**GEM, Uncharacterized protein, Gallus gallus**

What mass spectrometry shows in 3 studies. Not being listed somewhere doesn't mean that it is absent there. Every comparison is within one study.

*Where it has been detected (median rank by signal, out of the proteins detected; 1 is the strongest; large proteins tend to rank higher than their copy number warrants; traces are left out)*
  bursa of Fabricius (Gallus gallus with Reticuloendotheliosis virus): no. 3100 of 5600 (1 study)

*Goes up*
  day 6 vs day 1 of chondrogenic culture — chondrogenic micromass cultures from chicken embryonic limb bud chondroprogenitor cells — 1.6x (n=3)

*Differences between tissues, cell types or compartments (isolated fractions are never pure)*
  migrasomes (trypsin) vs cell body — Gallus gallus embryo cells — 3x higher (n=2)